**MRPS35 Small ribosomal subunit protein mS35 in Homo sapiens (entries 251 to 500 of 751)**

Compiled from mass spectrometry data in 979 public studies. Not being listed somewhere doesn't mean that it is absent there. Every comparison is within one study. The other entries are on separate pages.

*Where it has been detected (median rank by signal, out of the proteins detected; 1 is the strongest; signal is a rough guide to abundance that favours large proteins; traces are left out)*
* urothelial tumor cells | rank 1800 of 3700 (1 study)
* MIA PaCa-2 cells | rank 2300 of 6100 (9 studies, middle half 2000 to 2600)
* Jurkat cells | rank 2400 of 6200 (17 studies, middle half 1800 to 2700)
* C3A cells | rank 1800 of 3400 (1 study)
* induced neurons | rank 2500 of 6700 (4 studies, 1700 to 2900)
* T47D cells | rank 2000 of 4300 (8 studies, middle half 1800 to 2300)
* SIG-M5 cells | rank 2300 of 5800 (1 study)
* WaGa cells (Homo sapiens with Merkel cell polyomavirus) | rank 2000 of 4200 (1 study)
* SU-DIPGXIII cells | rank 1600 of 2600 (1 study)
* HepaRG cells | rank 1500 of 2400 (1 study)
* ME-1 cells | rank 2300 of 5800 (1 study)
* C-28/I2 cells | rank 1900 of 3800 (1 study)
* fibroblasts (Homo sapiens with Human betaherpesvirus 5) | rank 2500 of 6900 (1 study)
* iPSC-derived neural cells | rank 2800 of 8300 (1 study)
* interventricular septum | rank 2300 of 5400 (1 study)
* COR-L24 cells | rank 2800 of 8500 (1 study)
* RPMI-8226 cells | rank 2400 of 6200 (2 studies, 2000 to 2800)
* Ishikawa cells | rank 2300 of 5400 (2 studies)
* MelJuSo cells | rank 2200 of 5000 (2 studies)
* astrocytes (Homo sapiens with Severe acute respiratory syndrome coronavirus 2) | rank 2300 of 5600 (1 study)
* SK-N-BE(2) cells (Homo sapiens with Human alphaherpesvirus 3) | rank 2300 of 5600 (1 study)
* CD34+ bone marrow cells | rank 2000 of 4100 (1 study)
* KM12SM cells | rank 2500 of 6700 (1 study)
* lung microvascular endothelial cells | rank 2100 of 4600 (1 study)
* Caco-2 cells | rank 2200 of 5200 (5 studies, 1400 to 4400)
* 1411H cells | rank 1400 of 2100 (1 study)
* heart | rank 1800 of 3500 (2 studies, 1800 to 1900)
* HMC3 cells | rank 2800 of 8100 (2 studies, 2600 to 3000)
* RPE1 cells | rank 2100 of 4600 (3 studies, 1900 to 2400)
* HPAF-II cells | rank 1900 of 3800 (2 studies, 1800 to 2000)
* OCI-AML2 cells | rank 2300 of 5200 (2 studies, 1900 to 2600)
* tumor pericytes | rank 2400 of 5600 (1 study)
* breast tumor | rank 2200 of 4900 (3 studies, 2000 to 3000)
* SUIT-2 cells | rank 1600 of 2500 (1 study)
* BE(2)-C cells | rank 2300 of 5400 (2 studies, 2300 to 2400)
* ERα-CALUX cells | rank 2200 of 4700 (1 study)
* coronary artery endothelial cells | rank 2200 of 4700 (3 studies, 1900 to 3000)
* foreskin fibroblasts | rank 2300 of 5100 (2 studies, 2100 to 2400)
* IMR-90 cells | rank 2700 of 7500 (1 study)
* intestinal epithelial cell monolayers | rank 2300 of 5500 (1 study)
* WM239A cells | rank 2700 of 7200 (1 study)
* SCC61 cells | rank 1800 of 3300 (1 study)
* embryoid bodies | rank 2700 of 7200 (1 study)
* JHOC-5 cells | rank 2600 of 6900 (2 studies, 1700 to 3600)
* cultured cancer cells | rank 2900 of 8300 (1 study)
* GP2d cells | rank 2500 of 6200 (1 study)
* N/TERT keratinocytes | rank 2200 of 4700 (1 study)
* MDA-MB-231 cells | rank 2200 of 4900 (25 studies, middle half 2000 to 2700)
* SD-1 cells | rank 2400 of 5700 (1 study)
* AC16 cells | rank 2600 of 6500 (2 studies, 2300 to 2800)
* MOLM-13 cells | rank 2500 of 5800 (3 studies, 1400 to 2900)
* HFFF-TERT fibroblasts | rank 2700 of 6900 (2 studies, 2200 to 3200)
* VM-Cub-1 cells | rank 1600 of 2400 (1 study)
* kidney cortex | rank 2500 of 6200 (1 study)
* HPAC cells | rank 2500 of 6100 (1 study)
* dermal lymphatic endothelial cells | rank 2200 of 4600 (1 study)
* SK-MEL-2 cells | rank 2600 of 6600 (1 study)
* A549-hACE2 cells | rank 2600 of 6700 (1 study)
* SiHa cells (Homo sapiens with Human papillomavirus type 16) | rank 2000 of 3900 (1 study)
* colon goblet cells | rank 2700 of 6800 (1 study)
* THP-1 cells | rank 2400 of 5500 (14 studies, middle half 2100 to 2700)
* glioblastoma cells | rank 2600 of 6400 (5 studies, 1600 to 4700)
* mature monocyte-derived dendritic cells | rank 2000 of 3800 (1 study)
* iPSC-derived cortical neurons | rank 2200 of 4600 (1 study)
* SK-BR-3 cells | rank 2400 of 5600 (3 studies, 1200 to 3100)
* H1688 cells | rank 1500 of 2200 (1 study)
* iPSC-derived neurons | rank 2700 of 6800 (6 studies, 2300 to 3800)
* trophoblast stem cells | rank 2400 of 5200 (2 studies, 1800 to 2900)
* fibroblasts | rank 2700 of 6800 (5 studies, 1600 to 3100)
* A375 cells | rank 2500 of 6000 (13 studies, middle half 2200 to 2900)
* SK-N-BE(2)-C cells | rank 2200 of 4700 (1 study)
* HFF-1 cells (Homo sapiens with Human betaherpesvirus 5) | rank 2300 of 5100 (1 study)
* DLD-1 cells | rank 2100 of 4200 (8 studies, middle half 1900 to 2400)
* adipocytes | rank 2000 of 3700 (2 studies, 1500 to 2600)
* bone marrow mesenchymal stem cells | rank 2400 of 5500 (2 studies, 2100 to 2800)
* BeWo b30 cells | rank 2100 of 4000 (1 study)
* HLE-B3 cells | rank 2200 of 4600 (1 study)
* osteoblasts | rank 2800 of 7100 (1 study)
* A549-hACE2 cells (Homo sapiens with Severe acute respiratory syndrome coronavirus 2) | rank 2700 of 6700 (1 study)
* pancreatic duct-like organoids | rank 2400 of 5200 (2 studies, 2000 to 2800)
* HFFF-TERT fibroblasts (Homo sapiens with Vaccinia virus) | rank 2800 of 6900 (2 studies, 2300 to 3200)
* EOL-1 cells | rank 2500 of 5900 (1 study)
* OPM-2 cells | rank 3000 of 8100 (1 study)
* temporal artery | rank 2200 of 4200 (1 study)
* liver sinusoidal endothelial cells | rank 2800 of 6800 (1 study)
* HSMM-C3 cells | rank 2100 of 4100 (1 study)
* HCC1937 cells | rank 2100 of 4100 (1 study)
* liver metastasis | rank 2800 of 7000 (1 study)
* pluripotent stem cells | rank 2500 of 5600 (1 study)
* BT-474 cells | rank 2600 of 5800 (4 studies, 1900 to 2700)
* podocytes | rank 1700 of 2400 (1 study)
* HFFF-TERT fibroblasts (Homo sapiens with human cytomegalovirus) | rank 2600 of 5800 (1 study)
* OMM2.3 cells | rank 1900 of 3300 (1 study)
* glioma stem cells | rank 3100 of 8500 (2 studies, 2000 to 4200)
* CHLA-266 cells | rank 1800 of 2700 (1 study)
* OVCAR-8 cells | rank 2700 of 6300 (2 studies, 2700 to 2800)
* H1792 cells | rank 1800 of 2900 (1 study)
* pancreatic neuroendocrine neoplasm | rank 2800 of 7000 (1 study)
* HT-1080 cells | rank 2400 of 5000 (5 studies, 1600 to 2600)
* trophectoderm stem cells | rank 1900 of 3000 (1 study)
* thyroid gland | rank 2200 of 4000 (1 study)
* A549 cells (Homo sapiens with Influenza B virus) | rank 2500 of 5300 (1 study)
* EGI-1 cells | rank 2600 of 5800 (1 study)
* brown adipocytes | rank 1900 of 3100 (1 study)
* HEK293A cells | rank 2300 of 4400 (1 study)
* bronchial epithelial cells | rank 2300 of 4600 (2 studies, 1900 to 2800)
* HCCLM3 cells | rank 2600 of 5800 (1 study)
* iPSC-derived podocytes | rank 2000 of 3400 (1 study)
* ovarian tumor | rank 3000 of 7300 (3 studies, 2800 to 3900)
* Expi293F cells | rank 2000 of 3400 (1 study)
* Panc 10.05 cells | rank 2600 of 5500 (1 study)
* brain endothelial cells | rank 3200 of 8500 (1 study)
* WPMY-1 cells | rank 1900 of 3100 (1 study)
* aortic endothelial cells | rank 3200 of 8600 (1 study)
* intestinal organoid monolayers (Homo sapiens with microbial community) | rank 2800 of 6300 (1 study)
* soleus muscle | rank 2100 of 3600 (1 study)
* HFF-1 cells | rank 3000 of 7200 (2 studies, 2500 to 3400)
* EBC-1 cells | rank 3000 of 7100 (1 study)
* MV4-11 cells | rank 2800 of 6300 (6 studies, 1300 to 4400)
* fibroblasts (Homo sapiens with Murine respirovirus) | rank 3000 of 7300 (1 study)
* HPNE cells | rank 2500 of 4900 (1 study)
* SaOS-2 cells | rank 2600 of 5400 (2 studies, 1800 to 3400)
* skin tumor | rank 2800 of 6500 (1 study)
* TEX cells | rank 2900 of 6800 (1 study)
* TIG-3 cells | rank 2900 of 6700 (1 study)
* HCT-15 cells | rank 2700 of 5900 (2 studies, 2600 to 2900)
* PL-21 cells | rank 2700 of 5700 (1 study)
* iPSC-derived neuronal cells | rank 3100 of 7600 (1 study)
* KBM-7 cells | rank 3100 of 7500 (1 study)
* skin organoid epidermis | rank 3000 of 7100 (1 study)
* endothelial cells | rank 2300 of 4300 (1 study)
* hepatic progenitor cells | rank 2100 of 3400 (1 study)
* synovial fibroblasts | rank 2800 of 6000 (1 study)
* prefrontal cortex | rank 3300 of 8500 (1 study)
* paraganglioma | rank 2100 of 3500 (1 study)
* H1975 cells | rank 2000 of 3000 (1 study)
* bone marrow mesenchymal stromal cells | rank 2500 of 4800 (2 studies, 2400 to 2600)
* neural progenitor cells | rank 3100 of 7300 (3 studies, 1900 to 3200)
* lung endothelial cells | rank 3300 of 8500 (1 study)
* A673 cells | rank 2800 of 5900 (2 studies, 2600 to 2900)
* kidney | rank 2100 of 3600 (4 studies, 1800 to 2500)
* monocyte-derived macrophages | rank 2700 of 5800 (5 studies, 1600 to 3600)
* skeletal muscle fibers | rank 2000 of 3200 (1 study)
* medulloblastoma | rank 3100 of 7200 (1 study)
* hepatic stellate cells | rank 2900 of 6400 (1 study)
* colon mucosa | rank 2500 of 4600 (2 studies, 2200 to 2700)
* CD4+CCR6+ T cells | rank 2600 of 5000 (1 study)
* U-937 cells | rank 2800 of 6100 (4 studies, 1300 to 3400)
* NB1 cells | rank 3300 of 8300 (2 studies, 3000 to 3700)
* A-498 cells | rank 3100 of 7400 (1 study)
* myocardium | rank 1900 of 2800 (1 study)
* kidney endothelial cells | rank 3400 of 8500 (1 study)
* SK-N-SH cells (Homo sapiens with Japanese encephalitis virus) | rank 2100 of 3200 (1 study)
* jejunal enterocytes | rank 2900 of 6200 (1 study)
* granulosa cells | rank 2300 of 4000 (2 studies, 2300 to 2400)
* SK-N-SH cells (Homo sapiens with Severe acute respiratory syndrome coronavirus 2) | rank 2500 of 4600 (1 study)
* bronchial epithelial cells (Homo sapiens with Severe acute respiratory syndrome-related coronavirus) | rank 2700 of 5400 (1 study)
* QH cells | rank 2200 of 3500 (1 study)
* endometrium | rank 2300 of 4000 (1 study)
* skin fibroblasts | rank 2500 of 4500 (3 studies, 2400 to 5800)
* imBMEP-A cells | rank 2200 of 3500 (1 study)
* hepatocyte spheroids | rank 2100 of 3400 (2 studies, 1900 to 2300)
* mature monocyte-derived dendritic cells (Homo sapiens with human herpesvirus 1) | rank 2300 of 3800 (1 study)
* MUTZ-3 cells | rank 2400 of 4200 (1 study)
* CD34+ hematopoietic stem/progenitor cells | rank 3100 of 7000 (1 study)
* brainstem organoids | rank 2000 of 3000 (1 study)
* Ewing sarcoma cells | rank 3200 of 7300 (1 study)
* UPMD2 cells | rank 2100 of 3200 (1 study)
* jejunal mucosa | rank 3000 of 6400 (1 study)
* craniopharyngioma | rank 2200 of 3600 (1 study)
* MCF7 and T47D cells | rank 3200 of 7400 (1 study)
* VL-17A cells | rank 2900 of 6100 (1 study)
* SK-N-SH cells | rank 2100 of 3300 (1 study)
* neurons | rank 2800 of 5800 (1 study)
* PSN1 cells | rank 3500 of 8900 (1 study)
* hematopoietic stem cells | rank 2200 of 3500 (1 study)
* colon | rank 2500 of 4400 (3 studies, 2000 to 3000)
* HK-2 cells (Homo sapiens with Severe acute respiratory syndrome coronavirus 2) | rank 2500 of 4300 (1 study)
* OCI-AML3 cells | rank 2400 of 4100 (3 studies, 1700 to 3500)
* RS4;11 cells | rank 2900 of 5800 (1 study)
* SK-N-SH cells (Homo sapiens with West Nile virus) | rank 2100 of 3200 (1 study)
* Burkitt lymphoma tumor | rank 2600 of 4900 (1 study)
* HFFF-TERT fibroblasts (Homo sapiens with Human betaherpesvirus 5) | rank 3100 of 7000 (2 studies, 2800 to 3400)
* RERF-LC-KJ cells | rank 2100 of 3300 (1 study)
* bronchial epithelial cells (Homo sapiens with Severe acute respiratory syndrome coronavirus 2) | rank 2800 of 5400 (1 study)
* H460 cells | rank 2600 of 4800 (2 studies, 1300 to 3900)
* right atrial appendage | rank 2400 of 3900 (1 study)
* bile duct | rank 2600 of 4600 (1 study)
* AGS cells | rank 2800 of 5300 (3 studies, 2700 to 3000)
* trophectoderm-like cells | rank 3500 of 8600 (1 study)
* monocyte-derived mature dendritic cells (Homo sapiens with Human alphaherpesvirus 2) | rank 2400 of 3900 (1 study)
* iPSC-derived midbrain dopaminergic neurons | rank 3100 of 6800 (2 studies, 2500 to 3800)
* HEL92.1.7 cells | rank 2900 of 5800 (1 study)
* coronary artery smooth muscle cells | rank 2400 of 4000 (1 study)
* iPSC-derived dopaminergic neurons | rank 3600 of 8800 (1 study)
* monocyte-derived mature dendritic cells (Homo sapiens with Human alphaherpesvirus 1) | rank 2400 of 3900 (1 study)
* iPSC-derived retinal pigment epithelium | rank 3300 of 7600 (1 study)
* DKFZ-BT40 cells | rank 2900 of 5600 (1 study)
* cortical organoids | rank 2800 of 5400 (2 studies, 2400 to 3300)
* OKF6/TERT1 cells | rank 2500 of 4100 (1 study)
* THP-1 macrophages (Homo sapiens with Vaccinia virus) | rank 3300 of 7200 (1 study)
* T2 cells | rank 2600 of 4700 (1 study)
* skeletal muscle | rank 2600 of 4400 (4 studies, 1200 to 3500)
* low-grade serous ovarian carcinoma cell lines | rank 2900 of 5500 (1 study)
* neural stem cells | rank 3500 of 8400 (2 studies, 3300 to 3700)
* ARPE-19 cells | rank 3100 of 6600 (2 studies, 2900 to 3400)
* cardiac endothelial cells | rank 3600 of 8400 (1 study)
* iPSC-derived astrocytes | rank 3200 of 6800 (4 studies, 1300 to 4200)
* SK-MEL-28 cells | rank 4000 of 11000 (1 study)
* DU145 cells | rank 3100 of 6200 (2 studies, 2900 to 3200)
* monocyte-derived mature dendritic cells | rank 2400 of 3900 (1 study)
* MDA-MB-468 cells | rank 2900 of 5600 (5 studies, 1600 to 3000)
* ACHN cells | rank 2300 of 3400 (1 study)
* CCRF-CEM cells | rank 2400 of 3600 (1 study)
* SK-OV-3 cells | rank 2600 of 4400 (2 studies, 2200 to 3000)
* double-positive cells | rank 3000 of 5800 (1 study)
* SeAx cells | rank 2300 of 3500 (1 study)
* mature monocyte-derived dendritic cells (Homo sapiens with human herpesvirus 2) | rank 2400 of 3800 (1 study)
* T cells | rank 2600 of 4400 (3 studies, 2400 to 3400)
* KGN cells | rank 2600 of 4600 (2 studies, 2600 to 2700)
* H441 cells | rank 3500 of 7700 (2 studies, 3200 to 3700)
* hTERT RPE-1 cells | rank 3300 of 7100 (3 studies, 2000 to 3300)
* liver endothelial cells | rank 3600 of 8400 (1 study)
* kidney organoids | rank 2600 of 4200 (1 study)
* A1847 cells | rank 2600 of 4400 (1 study)
* 2102Ep cells | rank 2200 of 3200 (1 study)
* MOLT-16 cells | rank 2300 of 3400 (1 study)
* transplanted colon organoids | rank 2700 of 4700 (1 study)
* NCI-H1568 cells | rank 3400 of 7200 (1 study)
* MRC-5 cells | rank 3100 of 5900 (1 study)
* keratinocytes | rank 2600 of 4200 (4 studies, 2200 to 2700)
* RPTEC/TERT1 cells | rank 2500 of 4000 (1 study)
* cerebral organoids | rank 3300 of 6800 (3 studies, 2700 to 4700)
* Kasumi-1 cells | rank 2700 of 4500 (3 studies, 2200 to 2800)
* AML blasts | rank 3000 of 5800 (2 studies, 2400 to 3700)
* dermal fibroblasts | rank 3200 of 6200 (4 studies, 2100 to 4100)
* JeKo-1 cells | rank 3000 of 5500 (1 study)
* MDA-MB-231-LM2 cells | rank 3000 of 5600 (1 study)
* peripheral blood mononuclear cells | rank 3300 of 6500 (2 studies, 2800 to 3700)
* hepatocytes | rank 2900 of 5100 (3 studies, 2600 to 3000)
* hESC-derived organoids | rank 3500 of 7200 (1 study)
* premotor cortex | rank 2500 of 3700 (1 study)
* lung tumor | rank 2800 of 4700 (3 studies, 1800 to 3200)
* BT40 cells | rank 2800 of 4600 (1 study)
* MKL-1 cells (Homo sapiens with Merkel cell polyomavirus) | rank 2600 of 3900 (1 study)
* ChiPS4 cells | rank 2600 of 3900 (1 study)
* THP-1 macrophages | rank 3000 of 5200 (6 studies, 2000 to 3400)
* iPSC-derived cardiomyocyte differentiation culture | rank 2700 of 4400 (1 study)
* OE33 cells | rank 3000 of 5500 (1 study)
* brain | rank 3300 of 6300 (1 study)